# Mus musculus Znf346, Zinc finger protein 346

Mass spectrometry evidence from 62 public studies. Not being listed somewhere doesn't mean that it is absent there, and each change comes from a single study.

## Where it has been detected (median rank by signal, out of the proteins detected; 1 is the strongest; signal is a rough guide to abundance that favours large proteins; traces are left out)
* CGR8 cells — rank 2400 of 6000 (1 study)
* blood myeloid cells — rank 2600 of 6000 (1 study)
* primary neurons — rank 3500 of 9200 (1 study)
* naive CD4+ T cells — rank 2600 of 4500 (1 study)
* retina — rank 3000 of 5800 (3 studies, 2600 to 3800)
* forebrain excitatory neurons — rank 2700 of 4700 (1 study)
* BV-2 cells — rank 3700 of 7100 (2 studies, 3400 to 4100)
* round spermatids — rank 3500 of 6100 (2 studies, 3400 to 3600)
* neural progenitor cells — rank 3600 of 6300 (1 study)
* cortical neurons — rank 3900 of 6900 (3 studies, 3300 to 4800)
* B16-F10 cells — rank 4000 of 7400 (1 study)
* lung adenocarcinoma cells — rank 3500 of 5500 (1 study)
* BMA3.1A7 cells — rank 3500 of 5500 (1 study)
* Th2 cells — rank 4100 of 7200 (1 study)
* embryonic stem cells — rank 4100 of 7200 (6 studies, 2200 to 4700)
* marginal zone B cells — rank 3400 of 4900 (1 study)
* splenic marginal zone B cells — rank 3400 of 4900 (1 study)
* pluripotent stem cells — rank 4200 of 7000 (1 study)
* microglia — rank 4600 of 8300 (2 studies, 4500 to 4800)
* spermatocytes — rank 4300 of 7000 (1 study)
* Neuro-2a cells — rank 4400 of 7200 (2 studies, 3900 to 4900)
* lymph node T cells — rank 4300 of 7000 (1 study)
* B cells — rank 4000 of 6000 (3 studies, 2100 to 4200)
* hepatoma cells — rank 4800 of 8600 (1 study)
* MutuDC cells — rank 4300 of 6400 (1 study)
* CD8+ T cells — rank 4500 of 7100 (7 studies, 2800 to 4700)
* γδT17 cells — rank 4200 of 6100 (1 study)
* embryonic fibroblasts — rank 5200 of 8900 (2 studies, 4400 to 6100)
* CD4+ T cells — rank 4700 of 7100 (3 studies, 3000 to 4800)
* podocytes — rank 4800 of 7400 (1 study)
* blood progenitor cells — rank 5100 of 8300 (1 study)
* muscle stem cells — rank 4700 of 6900 (1 study)
* spermatogonia — rank 5000 of 7300 (1 study)
* IMG microglial cells — rank 5700 of 8100 (1 study)
* glomeruli — rank 6400 of 9700 (1 study)
* lung — rank 6500 of 9700 (1 study)

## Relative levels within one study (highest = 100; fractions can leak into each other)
* BV-2 cells 100, microglia 33, cultured microglia 2
* fractions of neural stem cells: nucleus 100, cytosol 35, whole 34

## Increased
* 2iL to serum/LIF for 7 days vs 2iL, in mouse E14Tg2a embryonic stem cells: quantified only in SL day 7 (n=3)
* LPS (6 h) vs untreated, in immortalized mouse macrophages (wild type): 7.9x (n=3)
* LPS (24 h) vs untreated, in immortalized mouse macrophages (wild type): 7.6x (n=3)
* early pachytene vs zygotene spermatocytes, in sorted male germ cells from mouse testis: 1.6x (n=3)

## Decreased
* 4 weeks vs 1 week of age, in brain of C57BL/6J mice: 1.9x (n=9)
* CD3/CD28 stimulation for 48 h vs not stimulated, Foxk1 knockout, in CD8+ T cells from wild-type mice: 2.9x (n=4)
* 450 mOsm/l medium vs 350 mOsm/l control, both at 37 °C, in quiescent primary lung fibroblasts from mice, grown to confluence in culture: 1.4x (n=2)
* 32 °C vs 37 °C, both in 350 mOsm/l medium, in quiescent primary lung fibroblasts from mice, grown to confluence in culture: 1.6x (n=2)
* zygotene vs leptotene spermatocytes, in sorted male germ cells from mouse testis: 2.5x (n=3)
* cold (5 °C) vs thermoneutral (30 °C), 3 weeks, in subcutaneous white adipose tissue of male C57BL/6J mice: quantified only in sWAT thermoneutral (n=5)

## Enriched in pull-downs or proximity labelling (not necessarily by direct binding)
* Klf2 pull-down vs control pull-down, in nuclear extracts of mouse embryonic stem cells incubated with beads: 2.5x (n=2, technical repeats)
* poly(A:U) vs poly(U), in nucleic acid affinity pull-downs from lysates of mouse RAW 264.7 macrophages: 19x (n=4)
* RNA:ISD hybrid vs single-stranded ISD DNA, in nucleic acid affinity pull-downs from lysates of mouse RAW 264.7 macrophages: quantified only in RNA:DNA hybrid (n=4)

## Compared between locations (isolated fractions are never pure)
* nucleus vs whole cell input, in mouse neural stem cells: 3x higher (n=4)
* nucleus vs cytosol, in mouse neural stem cells: 2.8x higher (n=4)